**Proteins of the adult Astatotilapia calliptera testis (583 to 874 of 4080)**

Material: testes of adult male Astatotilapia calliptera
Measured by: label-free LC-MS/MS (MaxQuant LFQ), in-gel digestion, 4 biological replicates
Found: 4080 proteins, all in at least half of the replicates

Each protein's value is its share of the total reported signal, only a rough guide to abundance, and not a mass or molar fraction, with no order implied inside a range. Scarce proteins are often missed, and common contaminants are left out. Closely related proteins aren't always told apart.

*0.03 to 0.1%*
gene	name
acad9	acyl-CoA dehydrogenase family
ak2	adenylate kinase 2
alad	aminolevulinate dehydratase
ap1b1	adaptor related protein compl
arih1	ariadne RBR E3 ubiquitin prote
atp5f1e	ATP synthase F1 subunit eps
atp6v0d1	ATPase H+ transporting V0 subu
atp6v1ba	V-type proton ATPase subuni
bag6	large proline-rich protein BAG
blmh	bleomycin hydrolase
cand2	cullin-associated and neddylatio
capn5a	calpain-5-like
cast	calpastatin
cd63	CD63 molecule
cfap52	cilia and flagella associated
CMPK1	cytidine/uridine monophosphat
cops4	COP9 signalosome subunit 4
ctsa	cathepsin A
cul1b	cullin 1
dnali1	dynein axonemal light interme
eci2	enoyl-CoA delta isomerase 2
eef1b2	eukaryotic translation elong
EHD2	EH domain containing 2
eif3bb	eukaryotic translation initiat
eif4h	eukaryotic translation initiation
eno1a	enolase 1
ENSACLP00000004471.1	sorcin-like
ENSACLP00000018114.1	
ENSACLP00000018351.1	betaine-homocysteine methyltransferase
ENSACLP00000030351.1	
ENSACLP00000039826.1	ubiquitin-conjugating enzyme E2 N-like
fam114a2	family with sequence simila
fdxr	ferredoxin reductase
fkbp2	FKBP prolyl isomerase 2
flnca	filamin C, gamma a (actin bindi
flot1b	flotillin-1-like
gcat	glycine C-acetyltransferase
GLO1	glyoxalase I
glrx3	glutaredoxin 3
gmps	guanine monophosphate synthase
gsto2	glutathione S-transferase omeg
hmgb1a	high mobility group protein B
hnrnpaba	heterogeneous nuclear ribon
hsdl1	hydroxysteroid dehydrogenase
impdh2	inosine monophosphate dehydro
mpx	myeloid-specific peroxidase
nap1l4a	nucleosome assembly protein 1
ndufv1	NADH dehydrogenase
nhlrc2	NHL repeat containing 2
nudc	nuclear distribution C, dynein
odf3b	outer dense fiber protein 3-lik
pacsin2	protein kinase C and casein
pcyox1	prenylcysteine oxidase 1
pdlim3a	PDZ and LIM domain 3
pecr	peroxisomal trans-2-enoyl-CoA
pgls	6-phosphogluconolactonase
pitrm1	pitrilysin metallopeptidase 1
pklr	pyruvate kinase PKM-like
pls3	plastin-3-like
prep	prolyl endopeptidase-like
psmd11b	26S proteasome non-ATPase regul
psmd8	proteasome 26S subunit, non-ATPa
rab15	RAB15, member RAS oncogene fa
rab1ab	ras-related protein ORAB-1-l
ranbp1	RAN binding protein 1
RANBP2	E3 SUMO-protein ligase RanBP2
RIDA	reactive intermediate imine dea
rnf17	ring finger protein 17
rpl10	60S ribosomal protein L10
rpl3	60S ribosomal protein L3
rpl6	ribosomal protein L6
rrm1	ribonucleoside-diphosphate redu
sae1	SUMO1 activating enzyme subunit
sarnp	SAP domain containing ribonucle
sec31b	protein transport protein Sec3
si:ch73-12o23.1	lysosomal alpha-gluco
stat1a	signal transducer and activat
sts	steroid sulfatase (microsomal),
sucla2	succinate-CoA ligase ADP-formi
sugt1	SGT1 homolog, MIS12 kinetochor
tkfc	triokinase and FMN cyclase
tmed7	transmembrane emp24 domain-co
tsnax	translin-associated factor X
UBA6	ubiquitin like modifier activati
usp14	ubiquitin specific peptidase 1
VDAC2	voltage-dependent anion-select
vps29	VPS29 retromer complex component
wars1	tryptophanyl-tRNA synthetase
xrcc5	X-ray repair cross complement
xrcc6	X-ray repair cross complementi
zgc:158423	solute carrier family 3 me

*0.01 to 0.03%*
gene_or_accession	protein
abat	4-aminobutyrate aminotransferas
acads	acyl-CoA dehydrogenase short chai
acadsb	acyl-CoA dehydrogenase short/
acat2	acetyl-CoA acetyltransferase 2
acox3	acyl-CoA oxidase 3, pristanoyl
ada	adenosine deaminase
ahsg2	alpha-2-HS-glycoprotein-like
aimp1a	aminoacyl tRNA synthetase comp
akr1b1.1	aldose reductase-like
ALDH6A1	methylmalonate-semialdehyde de
ALDH9A1	aldehyde dehydrogenase fami
anxa13	annexin A13-like
arl3b	ADP-ribosylation factor-like pro
arl6	ADP-ribosylation factor-like pr
arpc1a	actin related protein 2/3 com
arpc3	actin-related protein 2/3 compl
atl3	atlastin-3-like
atp6v1g1	V-type proton ATPase subunit
b2m	beta-2-microglobulin
calub	calumenin-B
cbsa	cystathionine beta-synthase-li
cfap126	cilia and flagella associate
ch25hl3	cholesterol 25-hydroxylase lik
chdh	choline dehydrogenase
clic4	chloride intracellular channel 4
cnot1	CCR4-NOT transcription complex
cops3	COP9 signalosome subunit 3
coro1ca	coronin 1C
cox4i2	cytochrome c oxidase subunit
cox6c	cytochrome c oxidase subunit 6C-
cp	ceruloplasmin-like
CPA1	carboxypeptidase A1-like
cryz	crystallin, zeta (quinone redu
csrp1b	cysteine and glycine-rich prote
CTSZ	cathepsin Z
cttn	cortactin
cul2	cullin 2
cyc1	cytochrome c1, heme protein, mit
dazap1	DAZ associated protein 1
dctn1a	dynactin subunit 1-like
ddx1	DEAD-box helicase 1
dnah7	dynein axonemal heavy chain 7
dnai1.2	dynein axonemal intermediate
dnal1	dynein axonemal light chain 1
dpp7	dipeptidyl peptidase 7
dynlrb1	dynein, light chain, roadblock-ty
eftud2	elongation factor Tu GTP bindin
eif2s1b	eukaryotic translation init
eif3m	eukaryotic translation initiat
eif3s6ip	eukaryotic translation initia
eif4a1a	eukaryotic initiation factor 4A
eif4a2	eukaryotic translation initia
eif4a3	eukaryotic translation initiation
eif4ea	eukaryotic translation initiati
eno1b	alpha-enolase-like
ENSACLP00000000123.1	complement C1q-like protein 3
ENSACLP00000001597.1	
ENSACLP00000002089.1	treacle protein-like
ENSACLP00000002502.1	
ENSACLP00000002719.1	clathrin, heavy chain b (Hc)
ENSACLP00000004293.1	
ENSACLP00000004507.1	calpain small subunit 1-like
ENSACLP00000011732.1	protein CutA homolog
ENSACLP00000013161.1	
ENSACLP00000013761.1	uncharacterized LOC113022231
ENSACLP00000014079.1	septin 3
ENSACLP00000016436.1	protein unc-119 homolog B-like
ENSACLP00000022202.1	nuclear transport factor 2-like
ENSACLP00000022838.1	
ENSACLP00000023437.1	tapasin-related protein-like
ENSACLP00000025647.1	ubiquitin conjugating enzyme E2 L3
ENSACLP00000025880.1	glutamine rich 2
ENSACLP00000028253.1	intercellular adhesion molecule 1-like
ENSACLP00000029112.1	
ENSACLP00000029245.1	
ENSACLP00000029333.1	
ENSACLP00000030805.1	
ENSACLP00000032606.1	hydroxyacyl-CoA dehydrogenase
ENSACLP00000037651.1	LIM and SH3 domain protein 1-like
esyt1b	extended synaptotagmin-like pr
faf2	Fas associated factor family mem
farsb	phenylalanyl-tRNA synthetase
fga	fibrinogen alpha chain
fgb	fibrinogen beta chain
fn1b	fibronectin-like
fto	FTO alpha-ketoglutarate dependen
glod4	glyoxalase domain containing
gpx1b	glutathione peroxidase 1b
hars	histidyl-tRNA synthetase 1
hdlbpa	high density lipoprotein bind
hexdc	hexosaminidase D
hibadha	3-hydroxyisobutyrate dehydr
HNRNPUL1	heterogeneous nuclear ribonu
hprt1	hypoxanthine phosphoribosyltran
hprt1l	hypoxanthine-guanine phosphor
hsd17b12b	very-long-chain 3-oxoacyl-Co
hsd17b4	hydroxysteroid 17-beta dehy
hsdl2	hydroxysteroid dehydrogenase l
hyou1	hypoxia up-regulated 1
ilf2	interleukin enhancer binding f
ilf3b	interleukin enhancer binding fa
itga1	integrin subunit alpha 1
jupa	junction plakoglobin-like
khdrbs1a	KH domain-containing, RNA-
lgmn	legumain
lpp	lipoma-preferred partner homolo
lsm1	LSM1 homolog, mRNA degradation
lsm6	LSM6 homolog, U6 small nuclear R
lypla1	lysophospholipase 1
lypla2	lysophospholipase 2
magoh	protein mago nashi homolog
mapre1b	microtubule associated protein
mccc1	methylcrotonoyl-CoA carboxyla
mcm6	minichromosome maintenance com
mcm7	minichromosome maintenance comp
me1	malic enzyme 1
mff	mitochondrial fission factor
mtrex	Mtr4 exosome RNA helicase
nagk	N-acetylglucosamine kinase
napgb	NSF attachment protein gamma
ndrg2	NDRG family member 2
ndufa8	NADH:ubiquinone oxidoreductas
ndufs2	NADH:ubiquinone oxidoreductase c
ngly1	N-glycanase 1
nomo	nodal modulator 1-like
nploc4	NPL4 homolog, ubiquitin recogni
nt5e	5-nucleotidase-like
NUP54	nucleoporin 54
nutf2	nuclear transport factor 2
pabpc1b	polyadenylate-binding prote
pabpc1l	embryonic polyadenylate-bindi
PAFAH1B1	lissencephaly-1 homolog B-
pafah1b3	platelet-activating factor
pfdn1	prefoldin subunit 1
pgm2	phosphoglucomutase 2
prkar2aa	protein kinase cAMP-depende
prmt5	protein arginine methyltransf
prpf19	pre-mRNA processing factor 19
prpsap2	phosphoribosyl pyrophosphate
prss16	putative serine protease K12
psmd11a	26S proteasome non-ATPase re
ptges3a	prostaglandin E synthase 3
rpl12	ribosomal protein L12
rpl14	ribosomal protein L14
rpl15	ribosomal protein L15
rpl17	ribosomal protein L17
rpl23	ribosomal protein L23
rpl38	ribosomal protein L38
rpl7	ribosomal protein L7
rps14	ribosomal protein S14
RPS20	ribosomal protein S20
rps24	ribosomal protein S24
rps7	ribosomal protein S7
RSPH1	radial spoke head component 1
rtcb	RNA 2,3-cyclic phosphate and
rtraf	RNA transcription, translation
sacm1la	phosphatidylinositide phosp
sar1ab	GTP-binding protein SAR1b-li
scarb2c	lysosome membrane protein 2-
sec22ba	vesicle-trafficking protein
sec23a	Sec23 homolog A, coat complex I
sephs1	selenophosphate synthetase 1
sf3a1	splicing factor 3a subunit 1
sgpl1	sphingosine-1-phosphate lyase 1
si:ch211-175m2.5	uncharacterized LOC
si:dkey-145c18.3	nicotinamide phosp
si:dkey-159f12.2	si:dkey-159f12.2
si:dkey-28b4.8	sarcoplasmic/endoplas
slc25a11	solute carrier famil
slc25a3b	solute carrier family 25 m
smc3	structural maintenance of chromo
snrpb	small nuclear ribonucleoprotein p
snrpd2	small nuclear ribonucleoprote
snrpd3l	small nuclear ribonucleoprote
spag6	sperm associated antigen 6
sqor	sulfide:quinone oxidoreductase,
ssbp1	single stranded DNA binding p
stx7l	syntaxin 7
tbcb	tubulin folding cofactor B
tekt2	tektin 2
tekt4	tektin 4
tgm1l1	transglutaminase 1
them6	protein THEM6-like
thnsl2	threonine synthase-like 2
tmed2	transmembrane p24 trafficking p
tmpob	thymopoietin b
tomm70a	translocase of outer mitocho
tpd52l2b	tpd52 like 2b
tufm	Tu translation elongation factor
twf1a	twinfilin actin binding protein
ube2v2	ubiquitin conjugating enzyme
ufd1l	ubiquitin recognition factor
uqcrc2b	cytochrome b-c1 complex subu
urod	uroporphyrinogen decarboxylase
vps13a	vacuolar protein sorting 13
xpnpep1	X-prolyl aminopeptidase 1
ykt6	YKT6 v-SNARE homolog
zgc:101744	receptor expression-enhan
zgc:101765	uncharacterized oxidoreduc
zgc:162396	putative methyltransferas
zgc:85777	probable acyl-CoA dehydrog